**Protein content of small extracellular vesicles from human YTS-1 bladder cancer cells (1 to 207 of 414)**

Small extracellular vesicles (sEV) were collected from YTS-1 cells, a highly malignant invasive human bladder transitional cell carcinoma line grown in medium with fetal bovine serum, and their proteins were digested and identified by label-free mass spectrometry. The study asked which vesicle glycoproteins carry sialic acid, the terminal sugar of many glycans, and could mediate vesicle uptake by normal bladder epithelial cells. Integrin β1, a fibronectin-binding adhesion receptor, was the main candidate.

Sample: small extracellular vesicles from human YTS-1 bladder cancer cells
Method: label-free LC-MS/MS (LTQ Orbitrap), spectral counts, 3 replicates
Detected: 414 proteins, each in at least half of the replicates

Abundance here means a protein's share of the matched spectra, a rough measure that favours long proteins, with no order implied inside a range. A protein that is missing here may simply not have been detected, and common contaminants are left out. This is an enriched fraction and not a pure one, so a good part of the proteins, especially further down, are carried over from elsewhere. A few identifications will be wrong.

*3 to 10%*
TMPRSS13 (Transmembrane protease serine 13).

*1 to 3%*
ANPEP (Aminopeptidase N); FN1 (Fibronectin); HSPA8/HSPA2 (Heat shock cognate 71 kDa protein); ITGA6 (Integrin alpha-6); ITGB1 (Integrin beta-1); MSN (Moesin); MVP (Major vault protein); PDCD6IP (Programmed cell death 6-interacting protein); TNC (Tenascin).

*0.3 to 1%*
ACSL4/ACSL3 (Long-chain-fatty-acid--CoA ligase 4); ACTN4/SPTBN4 (Alpha-actinin-4); ADAM10 (Disintegrin and metalloproteinase domain-containing protein 10); AGRN (Agrin); ALDOA (Fructose-bisphosphate aldolase A); ANXA1 (Annexin A1); ANXA2P2/ANXA2 (Putative annexin A2-like protein); ANXA6 (Annexin A6); ATP1A1/ATP1A3/ATP4A/… (Sodium/potassium-transporting ATPase subunit alpha-1); BASP1 (Brain acid soluble protein 1); CALM1/CALM2/CALM3 (Calmodulin-1); CD109 (CD109 antigen); CD44 (CD44 antigen); CD9 (CD9 antigen); CDCP1 (CUB domain-containing protein 1); CFL1 (Cofilin-1); CLTCL1/CLTC (Clathrin heavy chain 2); COL12A1 (Collagen alpha-1(XII) chain); CTNNA2/CTNNA1/CTNNA3 (Catenin alpha-2); CTNND1 (Catenin delta-1); EEF1A1/EEF1A2/EEF1A1P5 (Elongation factor 1-alpha 1); EEF2 (Elongation factor 2); EGFR/ERBB2/ERBB4 (Epidermal growth factor receptor); EHD1/EHD3/EHD2 (EH domain-containing protein 1); ENO1/ENO3 (Alpha-enolase); EPB41L3 (Band 4.1-like protein 3); EPHA2/EPHB3/EPHB4/… (Ephrin type-A receptor 2); FERMT2/FERMT1 (Fermitin family homolog 2); FLNB/FLNA (Filamin-B).
GAPDHS/GAPDH (Glyceraldehyde-3-phosphate dehydrogenase, testis-specific); GNAL/GNAS (Guanine nucleotide-binding protein G(olf) subunit alpha); GNAT3/GNAI2/GNAO1/… (Guanine nucleotide-binding protein G(t) subunit alpha-3); GNB2 (Guanine nucleotide-binding protein G(I)/G(S)/G(T) subunit beta-2); GNG12 (Guanine nucleotide-binding protein G(I)/G(S)/G(O) subunit gamma-12); H4C1 (Histone H4); HSP90AB1/HSP90AB3P (Heat shock protein HSP 90-beta); ITGA2 (Integrin alpha-2); ITGA3 (Integrin alpha-3); ITGA4 (Integrin alpha-4); JUP/CTNNB1 (Junction plakoglobin); LAMA5 (Laminin subunit alpha-5); LAMC1 (Laminin subunit gamma-1); LDHA/LDHC/LDHAL6A (L-lactate dehydrogenase A chain); MAP4K4/TNIK (Mitogen-activated protein kinase kinase kinase kinase 4); MME (Neprilysin); MYO1C (Unconventional myosin-Ic); MYOF (Myoferlin); NEFL/NEFM/VIM/… (Neurofilament light polypeptide); NT5E (5'-nucleotidase); PFN1 (Profilin-1); PKM/PKLR (Pyruvate kinase PKM); PPIAL4E/PPIAL4H/PPIAL4C/… (Peptidyl-prolyl cis-trans isomerase A-like 4E); PSMA1 (Proteasome subunit alpha type-1); PSMA6 (Proteasome subunit alpha type-6); RAB7A (Ras-related protein Rab-7a); RAC2/RAC3/RAC1 (Ras-related C3 botulinum toxin substrate 2); RAP1BL/RAP1B (Ras-related protein Rap-1b-like protein); RAP2A/RAP2B (Ras-related protein Rap-2a).
RHOC/RHOA (Rho-related GTP-binding protein RhoC); RRAS (Ras-related protein R-Ras); SDCBP (Syntenin-1); SLC1A5 (Neutral amino acid transporter B(0)); SLC3A2 (Amino acid transporter heavy chain SLC3A2); SNAP23 (Synaptosomal-associated protein 23); TFRC (Transferrin receptor protein 1); TLN1/TLN2 (Talin-1); TPI1 (Triosephosphate isomerase); TPM3 (Tropomyosin alpha-3 chain); TUBA3C/TUBA3D/TUBA1B/… (Tubulin alpha-3C chain); TUBB4A/TUBB4B/TUBB8 (Tubulin beta-4A chain); UBB/UBC/RPS27A/… (Polyubiquitin-B); VAT1 (Synaptic vesicle membrane protein VAT-1 homolog); VCP (Transitional endoplasmic reticulum ATPase); WDR1 (WD repeat-containing protein 1); YWHAE (14-3-3 protein epsilon).

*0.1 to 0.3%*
ACTN1/ACTN2/ACTN3 (Alpha-actinin-1); ADAM9 (Disintegrin and metalloproteinase domain-containing protein 9); AHNAK (Neuroblast differentiation-associated protein AHNAK); ALCAM (CD166 antigen); ANO6 (Anoctamin-6); ANXA11 (Annexin A11); ANXA5 (Annexin A5); ARF3/ARF1/ARF5 (ADP-ribosylation factor 3); ARHGEF10 (Rho guanine nucleotide exchange factor 10); ARPC2 (Actin-related protein 2/3 complex subunit 2); ATP1B1 (Sodium/potassium-transporting ATPase subunit beta-1); ATP1B3 (Sodium/potassium-transporting ATPase subunit beta-3); AXL (Tyrosine-protein kinase receptor UFO); BSG (Basigin); CACNA2D1 (Voltage-dependent calcium channel subunit alpha-2/delta-1); CALD1 (Caldesmon); CALR (Calreticulin); CAPZA1 (F-actin-capping protein subunit alpha-1).
CAV1 (Caveolin-1); CCN1 (CCN family member 1); CCN2 (CCN family member 2); CD151 (CD151 antigen); CD59 (CD59 glycoprotein); CDC42 (Cell division control protein 42 homolog); CDH2 (Cadherin-2); CHMP2A (Charged multivesicular body protein 2a); CHMP4B (Charged multivesicular body protein 4b); CLIC1 (Chloride intracellular channel protein 1); CLIC4 (Chloride intracellular channel protein 4); CPNE2 (Copine-2); CPNE6/CPNE8/CPNE9/… (Copine-6); CRIM1 (Cysteine-rich motor neuron 1 protein); CYFIP1/CYFIP2 (Cytoplasmic FMR1-interacting protein 1); DIP2B (Disco-interacting protein 2 homolog B); DNAJC5 (DnaJ homolog subfamily C member 5); DOCK10 (Dedicator of cytokinesis protein 10).
DSG2 (Desmoglein-2); DSTN (Destrin); EHD4 (EH domain-containing protein 4); EIF4A3/EIF4A1/EIF4A2 (Eukaryotic initiation factor 4A-III); ENG (Endoglin); EZR (Ezrin); FABP5P3/FABP5 (Putative fatty acid-binding protein 5-like protein 3); FARP1 (FERM, ARHGEF and pleckstrin domain-containing protein 1); GNA14/GNA11 (Guanine nucleotide-binding protein subunit alpha-14); GNAI3 (Guanine nucleotide-binding protein G(i) subunit alpha-3); GNB3/GNB1 (Guanine nucleotide-binding protein G(I)/G(S)/G(T) subunit beta-3); HLA-B/HLA-A (HLA class I histocompatibility antigen, B alpha chain); HSP90AA1/HSP90AA2P/HSP90AB4P/… (Heat shock protein HSP 90-alpha); HSPA1A/HSPA1B (Heat shock 70 kDa protein 1A); IQGAP1 (Ras GTPase-activating-like protein IQGAP1); IST1 (IST1 homolog); ITGA5 (Integrin alpha-5); ITGAV (Integrin alpha-V).
ITGB5 (Integrin beta-5); LAMB1 (Laminin subunit beta-1); LAMP1 (Lysosome-associated membrane glycoprotein 1); LAMTOR1 (Ragulator complex protein LAMTOR1); LCP1/PLS3/PLS1 (Plastin-2); LDHB (L-lactate dehydrogenase B chain); LDLR (Low-density lipoprotein receptor); LGALS1 (Galectin-1); MARCKS (Myristoylated alanine-rich C-kinase substrate); MARCKSL1 (MARCKS-related protein); MINK1 (Misshapen-like kinase 1); MYADM (Myeloid-associated differentiation marker); MYH9/MYH11 (Myosin-9); MYL6B/MYL6 (Myosin light chain 6B); NCL (Nucleolin); NHERF1 (Na(+)/H(+) exchange regulatory cofactor NHE-RF1); NME2P1/NME2 (Putative nucleoside diphosphate kinase); NPC1 (NPC intracellular cholesterol transporter 1).
NRAS (GTPase NRas); PGK1/PGK2 (Phosphoglycerate kinase 1); PI4K2A (Phosphatidylinositol 4-kinase type 2-alpha); PLAUR (Urokinase plasminogen activator surface receptor); PRNP (Major prion protein); PSMA3 (Proteasome subunit alpha type-3); PSMA7/PSMA8 (Proteasome subunit alpha type-7); PSMB1 (Proteasome subunit beta type-1); PSMB2 (Proteasome subunit beta type-2); PSMB3 (Proteasome subunit beta type-3); PSMB5 (Proteasome subunit beta type-5); PTMA (Prothymosin alpha); RAB11A/RAB11B (Ras-related protein Rab-11A); RAB14 (Ras-related protein Rab-14); RAB15/RAB8A (Ras-related protein Rab-15); RAB1B (Ras-related protein Rab-1B); RAB2A/RAB2B (Ras-related protein Rab-2A); RAB35 (Ras-related protein Rab-35).
RAB5A/RAB5C/RAB5B (Ras-related protein Rab-5A); RAB6A/RAB39A/RAB6D (Ras-related protein Rab-6A); RACK1 (Small ribosomal subunit protein RACK1); RDX (Radixin); RFTN1 (Raftlin); RHOG (Rho-related GTP-binding protein RhoG); RPL18 (Large ribosomal subunit protein eL18); RPL4 (Large ribosomal subunit protein uL4); RPLP2 (Large ribosomal subunit protein P2); RPS16 (Small ribosomal subunit protein uS9); RPS2 (Small ribosomal subunit protein uS5); RPS3 (Small ribosomal subunit protein uS3); RPS8 (Small ribosomal subunit protein eS8); RPSA (Small ribosomal subunit protein uS2); SCARB2 (Lysosome membrane protein 2); SDC4 (Syndecan-4); SHROOM3 (Protein Shroom3); SLC20A1 (Sodium-dependent phosphate transporter 1).
SLC38A2 (Sodium-coupled neutral amino acid symporter 2); SLC39A14 (Metal cation symporter ZIP14); SLC7A1/SLC7A2 (High affinity cationic amino acid transporter 1); SLC7A5 (Large neutral amino acids transporter small subunit 1); SRGAP2/SRGAP2C/SRGAP2B (SLIT-ROBO Rho GTPase-activating protein 2); STMN1 (Stathmin); TMSB10 (Thymosin beta-10); TUBB8B/TUBB/TUBB6/… (Tubulin beta 8B); VAMP3 (Vesicle-associated membrane protein 3); VASP (Vasodilator-stimulated phosphoprotein); YWHAB (14-3-3 protein beta/alpha); YWHAG (14-3-3 protein gamma); YWHAZ (14-3-3 protein zeta/delta); ZYX (Zyxin).

Near the top are proteins typical of exosome-like vesicles, including ALIX (PDCD6IP), syntenin-1 and several annexins, along with integrins β1, α6 and α3 and the matrix proteins tenascin, fibronectin and laminin α5. The transmembrane serine protease TMPRSS13 ranks first. Values are each protein's share of all spectral counts in the sample, not absolute amounts. Because the cells were grown with bovine serum, some extracellular-matrix or serum proteins may have been co-isolated from the medium and not made by the cells.